Title: leucine--tRNA ligase (Os09g0503400), Oryza sativa

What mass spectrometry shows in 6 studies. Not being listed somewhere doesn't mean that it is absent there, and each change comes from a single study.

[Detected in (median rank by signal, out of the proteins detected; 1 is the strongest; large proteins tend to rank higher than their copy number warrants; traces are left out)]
- cultured cells [no. 140 of 1900 (1 study)]
- seed [no. 440 of 6000 (1 study)]
- shoot (Oryza sativa with Rhizoctonia solani) [no. 570 of 4300 (1 study)]
- shoot [no. 600 of 4300 (1 study)]
- leaf [no. 860 of 7500 (3 studies, 490 to 1200)]
- seedling [no. 720 of 4200 (1 study)]